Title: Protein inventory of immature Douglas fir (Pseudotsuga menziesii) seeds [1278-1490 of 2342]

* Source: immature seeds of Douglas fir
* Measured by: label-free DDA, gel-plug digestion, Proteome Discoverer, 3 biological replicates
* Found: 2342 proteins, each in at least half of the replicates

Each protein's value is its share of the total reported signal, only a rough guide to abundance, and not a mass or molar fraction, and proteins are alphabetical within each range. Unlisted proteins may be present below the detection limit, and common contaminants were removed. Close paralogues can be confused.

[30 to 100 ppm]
id,protein_name
PSME_00000510-RA,serine/threonine protein phosphatase 2A 59 kDa regulatory subunit B' gamma isoform-like
PSME_00000622-RA,"Mitochondrial glycoprotein family protein, putative isoform 1"
PSME_00000844-RA,"tubulin alpha chain, putative"
PSME_00001416-RA,sulfite oxidase-like isoform X2
PSME_00001855-RA,"ribonucleoprotein, chloroplast, putative"
PSME_00002123-RA,DNA damage-binding protein 1
PSME_00002343-RA,glycogen phosphorylase 1-like
PSME_00002360-RA,lactoylglutathione lyase
PSME_00002410-RA,"4-hydroxy-3-methylbut-2-enyl diphosphate reductase, chloroplastic-like"
PSME_00002680-RA,hydroquinone glucosyltransferase-like
PSME_00002903-RA,"heparanase, putative"
PSME_00003124-RA,UDP-glucose:glycoprotein glucosyltransferase
PSME_00003741-RA,mitochondrial outer membrane import complex protein METAXIN
PSME_00003922-RA,serine carboxypeptidase 1
PSME_00004339-RA,11-beta-hydroxysteroid dehydrogenase 1B
PSME_00004358-RA,serine hydroxymethyltransferase 4 isoform X1
PSME_00004503-RA,probable bifunctional methylthioribulose-1-phosphate dehydratase/enolase-phosphatase E1 1
PSME_00004919-RA,"chaperone protein ClpB3, mitochondrial"
PSME_00004931-RA,SGS domain-containing protein isoform 1
PSME_00004957-RA,protein disulfide isomerase-like 1-5
PSME_00004980-RA,stem-specific protein TSJT1-like
PSME_00005305-RA,"succinate dehydrogenase subunit 6, mitochondrial"
PSME_00005312-RA,"proteinaceous RNase P 1, chloroplastic/mitochondrial-like"
PSME_00005401-RA,glutamine--tRNA ligase
PSME_00005472-RA,long chain acyl-CoA synthetase 4
PSME_00005638-RA,aspartic proteinase nepenthesin-1-like
PSME_00005952-RA,"serine hydroxymethyltransferase, mitochondrial"
PSME_00006131-RA,V(D)J recombination-activating protein 2 isoform 3
PSME_00006163-RA,AAA-type ATPase family protein
PSME_00006277-RA,LOW QUALITY PROTEIN: acidic leucine-rich nuclear phosphoprotein 32-related protein-like
PSME_00006653-RA,"3-ketoacyl-CoA thiolase 2, peroxisomal isoform X1"
PSME_00006860-RA,ubiquitin carboxyl-terminal hydrolase 13 isoform X1
PSME_00006933-RA,polyadenylate-binding protein RBP47 isoform X2
PSME_00007175-RA,14-3-3-like protein GF14 iota
PSME_00007528-RA,universal stress protein A-like protein
PSME_00007744-RA,probable inactive receptor kinase At5g10020
PSME_00007930-RA,"zinc metalloprotease, putative"
PSME_00007962-RA,glycerate dehydrogenase isoform X2
PSME_00008044-RA,ubiquitin carboxyl-terminal hydrolase 12 isoform X2
PSME_00008228-RA,glycerophosphodiester phosphodiesterase GDPDL6
PSME_00008449-RA,ubiquitin-conjugating enzyme E2 variant 1D-like
PSME_00008982-RA,"phosphoribosylglycinamide formyltransferase, chloroplastic"
PSME_00009207-RA,endoplasmic reticulum-Golgi intermediate compartment protein 3
PSME_00009653-RA,acetyl-CoA carboxylase 1-like
PSME_00009871-RA,"aspartate aminotransferase, chloroplastic"
PSME_00010362-RA,"alpha-glucan water dikinase, chloroplastic"
PSME_00010498-RA,"glutathione S-transferase, amino-terminal domain protein"
PSME_00010814-RA,DEAD-box ATP-dependent RNA helicase 20
PSME_00010871-RA,"2,3-bisphosphoglycerate-independent phosphoglycerate mutase, putative"
PSME_00010872-RA,protease Do-like 9
PSME_00011204-RA,alcohol dehydrogenase 1-like
PSME_00011205-RA,alcohol dehydrogenase 1
PSME_00011424-RA,60S acidic ribosomal protein P1-like isoform X1
PSME_00011513-RA,polyadenylate-binding protein 2
PSME_00011781-RA,prolyl endopeptidase
PSME_00011959-RA,ER membrane protein complex subunit 4
PSME_00012066-RA,dynamin-related protein 4C-like
PSME_00012288-RA,serine carboxypeptidase-like 42
PSME_00012512-RA,"NAD-dependent malic enzyme 62 kDa isoform, mitochondrial"
PSME_00012694-RA,bifunctional glutamate/proline--tRNA ligase-like isoform X2
PSME_00012753-RA,latex abundant family protein
PSME_00013240-RA,NADP-dependent malic enzyme
PSME_00013274-RA,"glutathione synthetase, chloroplastic"
PSME_00013463-RA,"28 kDa ribonucleoprotein, chloroplastic-like"
PSME_00013533-RA,"protoporphyrinogen oxidase, mitochondrial isoform X1"
PSME_00013828-RA,beta-adaptin-like protein C
PSME_00014314-RA,probable protein phosphatase 2C 52
PSME_00014444-RA,polyadenylate-binding protein RBP47B' isoform X2
PSME_00014988-RA,UDP-glycosyltransferase 86A1
PSME_00015001-RA,villin-3
PSME_00015161-RA,protein FAM98B
PSME_00015693-RA,NADH dehydrogenase
PSME_00015997-RA,transportin-1-like isoform X2
PSME_00016277-RA,"ubiquinol oxidase 1a, mitochondrial-like"
PSME_00016677-RA,"Eukaryotic translation initiation factor-related, putative isoform 3"
PSME_00016739-RA,bifunctional protein FolD 2
PSME_00017171-RA,NAD(P)-linked oxidoreductase superfamily protein
PSME_00017190-RA,probable alpha-galactosidase
PSME_00017523-RA,xyloglucan endotransglucosylase/hydrolase protein 9-like
PSME_00017753-RA,glycerophosphodiester phosphodiesterase GDPDL3 isoform X1
PSME_00017755-RA,"DAG protein, chloroplastic"
PSME_00017765-RA,"1,4-dihydroxy-2-naphthoyl-CoA synthase, peroxisomal isoform X1"
PSME_00017871-RA,subtilisin-like protease
PSME_00017907-RA,lysM domain-containing GPI-anchored protein 1 isoform X1
PSME_00017977-RA,translation machinery-associated protein 22
PSME_00018077-RA,ER membrane protein complex subunit 8/9 homolog
PSME_00018579-RA,40S ribosomal protein S10-like
PSME_00018679-RA,70 kDa peptidyl-prolyl isomerase-like isoform X1
PSME_00018936-RA,probable rhamnose biosynthetic enzyme 1
PSME_00018977-RA,putative methionine--tRNA ligase
PSME_00019172-RA,COBW domain-containing protein 1-like
PSME_00019467-RA,splicing factor U2af large subunit B-like isoform X2
PSME_00019978-RA,glutathione S-transferase U17-like
PSME_00020210-RA,putative glucose-6-phosphate 1-epimerase
PSME_00020288-RA,"uridine kinase-like protein 1, chloroplastic"
PSME_00020842-RA,"probable phosphoribosylformylglycinamidine synthase, chloroplastic/mitochondrial"
PSME_00020981-RA,"fumarate hydratase 1, mitochondrial"
PSME_00021289-RA,phosphoenolpyruvate carboxylase 4
PSME_00021323-RA,probable fructokinase-1
PSME_00021405-RA,uridylyltransferase-related family protein
PSME_00021528-RA,cytochrome b5
PSME_00022433-RA,ubiquitin carboxyl-terminal hydrolase 14
PSME_00022639-RA,Tubulin beta-1 chain
PSME_00022861-RA,lysM and putative peptidoglycan-binding domain-containing protein 2-like
PSME_00023415-RA,heterogeneous nuclear ribonucleoprotein 1
PSME_00023621-RA,microtubule-associated protein TORTIFOLIA1-like
PSME_00023672-RA,eukaryotic translation initiation factor 3 subunit B-like
PSME_00024021-RA,eukaryotic translation initiation factor 3 subunit L-like
PSME_00024470-RA,ubiquitin domain-containing protein DSK2a-like
PSME_00024827-RA,stress-related protein-like
PSME_00025051-RA,hypothetical protein GUITHDRAFT_137962
PSME_00025221-RA,vesicle-associated protein 1-2
PSME_00025259-RA,tRNA 2'-phosphotransferase 1
PSME_00025477-RA,"L-galactono-1,4-lactone dehydrogenase, mitochondrial"
PSME_00025634-RA,DNA ligase 1
PSME_00025796-RA,SEC1 family transport protein SLY1
PSME_00025842-RA,"internal alternative NAD(P)H-ubiquinone oxidoreductase A1, mitochondrial-like"
PSME_00025971-RA,methionine aminopeptidase 1A
PSME_00026180-RA,golgin subfamily A member 4 isoform X3
PSME_00026778-RA,"multiple organellar RNA editing factor 2, chloroplastic-like"
PSME_00026799-RA,nucleolin
PSME_00026983-RA,vacuolar-sorting receptor 1-like
PSME_00027005-RA,transmembrane emp24 domain-containing protein p24delta3
PSME_00027142-RA,aldo-keto reductase family 4 member C9
PSME_00027179-RA,"heterogeneous nuclear ribonucleoprotein A1, A2/B1 homolog"
PSME_00027244-RA,"small heat shock protein, chloroplastic"
PSME_00027645-RA,
PSME_00028783-RA,U4/U6 small nuclear ribonucleoprotein Prp31
PSME_00028941-RA,low-temperature-induced cysteine proteinase
PSME_00029091-RA,signal recognition particle subunit SRP68
PSME_00029181-RA,retinol dehydrogenase 12-like isoform X1
PSME_00029905-RA,bifunctional aspartate aminotransferase and glutamate/aspartate-prephenate aminotransferase
PSME_00030199-RA,
PSME_00030232-RA,probable aquaporin PIP2-8
PSME_00030975-RA,NEDD8-activating enzyme E1 regulatory subunit-like
PSME_00031053-RA,polyadenylate-binding protein RBP45 isoform X1
PSME_00031100-RA,cyclic phosphodiesterase
PSME_00031103-RA,MA3 domain-containing protein isoform 1
PSME_00031220-RA,Phosphosulfolactate synthase
PSME_00031252-RA,hypersensitive-induced response protein 1
PSME_00031331-RA,"alpha-1,4-glucan-protein synthase"
PSME_00031680-RA,"delta-aminolevulinic acid dehydratase, chloroplastic isoform X1"
PSME_00032525-RA,probable histone-arginine methyltransferase 1.3
PSME_00032957-RA,"ribulose-phosphate 3-epimerase, cytoplasmic isoform"
PSME_00032969-RA,GEM-like 1
PSME_00033087-RA,"outer envelope pore protein 24A, chloroplastic-like"
PSME_00033307-RA,Serine carboxypeptidase-like 35
PSME_00033517-RA,"probable carotenoid cleavage dioxygenase 4, chloroplastic"
PSME_00033802-RA,clavaminate synthase-like protein At3g21360
PSME_00033842-RA,eukaryotic translation initiation factor 3 subunit J-like
PSME_00033866-RA,Transmembrane nine 7 isoform 1
PSME_00033902-RA,short-chain dehydrogenase reductase 2a
PSME_00033945-RA,aspartic proteinase nepenthesin-2
PSME_00034449-RA,"G2484-1 protein, putative isoform 1"
PSME_00034752-RA,protein phosphatase methylesterase 1 isoform X2
PSME_00035477-RA,2-methylene-furan-3-one reductase-like
PSME_00035998-RA,ras-related protein Rab11C
PSME_00036022-RA,ras-related protein RABA2a
PSME_00036347-RA,dnaJ homolog subfamily B member 13-like
PSME_00036706-RA,DEAD-box ATP-dependent RNA helicase 37-like
PSME_00037078-RA,"D-amino-acid transaminase, chloroplastic"
PSME_00038014-RA,protein couch potato-like
PSME_00038259-RA,SAM50-like protein SPAC17C9.06
PSME_00038701-RA,farnesyl pyrophosphate synthase 1-like
PSME_00038713-RA,LOW QUALITY PROTEIN: serine/threonine-protein kinase ATR-like
PSME_00038868-RA,beta-ureidopropionase
PSME_00038947-RA,chalcone--flavonone isomerase isoform X1
PSME_00039171-RA,haloacid dehalogenase-like hydrolase domain-containing protein 3
PSME_00039516-RA,primary amine oxidase
PSME_00040148-RA,pyridoxal biosynthesis protein PDX1.3
PSME_00040305-RA,UBP1-associated protein 2A-like
PSME_00040542-RA,ras-related protein RABA1f
PSME_00040927-RA,CAMP-regulated phosphoprotein 19-related protein isoform 1
PSME_00040978-RA,UDP-glycosyltransferase 74F1-like
PSME_00040980-RA,5-oxoprolinase
PSME_00041149-RA,pyrophosphate-energized vacuolar membrane proton pump-like
PSME_00041582-RA,protein FAM188A
PSME_00041897-RA,Bifunctional aspartokinase/homoserine dehydrogenase
PSME_00042146-RA,nascent polypeptide-associated complex subunit alpha-like protein 1
PSME_00042215-RA,40S ribosomal protein S6-like isoform X2
PSME_00043294-RA,"20 kDa chaperonin, chloroplastic"
PSME_00043687-RA,eukaryotic initiation factor 4A-8
PSME_00043898-RA,L-arabinokinase
PSME_00044522-RA,GDSL esterase/lipase At5g62930 isoform X2
PSME_00044523-RA,protein COBRA-like isoform X1
PSME_00044581-RA,"grpE protein homolog, mitochondrial-like isoform X2"
PSME_00044729-RA,"persulfide dioxygenase ETHE1 homolog, mitochondrial isoform X3"
PSME_00044995-RA,activator of 90 kDa heat shock protein ATPase homolog
PSME_00045047-RA,protein YLS2-like
PSME_00045437-RA,tubulin alpha-3 chain
PSME_00045612-RA,ABC transporter F family member 4-like
PSME_00045974-RA,60S ribosomal protein L3
PSME_00046196-RA,"ADP,ATP carrier protein 2, chloroplastic"
PSME_00047031-RA,ras-related protein Rab11A
PSME_00047213-RA,cell division cycle protein 48 homolog
PSME_00048085-RA,"acetylglutamate kinase, chloroplastic isoform X3"
PSME_00048091-RA,hydroquinone glucosyltransferase-like
PSME_00049267-RA,"allene oxide synthase, chloroplastic-like"
PSME_00049627-RA,AP-4 complex subunit epsilon isoform X1
PSME_00049802-RA,UDP-glycosyltransferase 92A1
PSME_00050078-RA,"small heat shock protein, chloroplastic-like"
PSME_00050248-RA,Sar1-family small GTPase
PSME_00050816-RA,phenazine biosynthesis-like domain-containing protein 2
PSME_00051470-RA,"hydroxyphenylpyruvate reductase-like, partial"
PSME_00051718-RA,oxidoreductase family protein
PSME_00052009-RA,truncated FRIGIDA-like protein 1
PSME_00052443-RA,allene oxide synthase
PSME_00053828-RA,histone H1-like
PSME_00054246-RA,protein fluG isoform X2
PSME_00055366-RA,"glycine-rich RNA-binding, abscisic acid-inducible protein isoform X1"
PSME_00055729-RA,17.4 kDa class III heat shock protein
PSME_00056531-RA,probable acetyltransferase NATA1-like
PSME_00057057-RA,serine carboxypeptidase-like enzyme